**Aedes aegypti 5576001 (RRM domain-containing protein) [A0A1S4FW12]**

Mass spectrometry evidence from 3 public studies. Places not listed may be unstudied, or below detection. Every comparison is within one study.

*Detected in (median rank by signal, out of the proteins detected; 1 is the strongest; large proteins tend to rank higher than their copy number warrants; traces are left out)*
  testis (Aedes aegypti with Wolbachia pipientis) [no. 130 of 2400 (1 study)]
  larva [no. 280 of 860 (1 study)]
  Aag-2 cells [no. 390 of 1400 (1 study)]
  adult female [no. 220 of 450 (1 study)]
  Aag-2 cells (Aedes aegypti with Chikungunya virus) [no. 430 of 1300 (1 study)]

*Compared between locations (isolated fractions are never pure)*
  Aedes aegypti; early embryo vs testis: quantified only in testis (n=3)